## GSTK1 (Glutathione S-transferase kappa), Macaca fascicularis

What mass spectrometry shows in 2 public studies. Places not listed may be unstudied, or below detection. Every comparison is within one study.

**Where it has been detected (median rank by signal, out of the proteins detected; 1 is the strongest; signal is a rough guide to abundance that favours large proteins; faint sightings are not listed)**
• liver; rank 440 of 4300 (1 study)
• spinal cord; rank 810 of 5200 (1 study)
• cerebral cortex; rank 1200 of 5300 (1 study)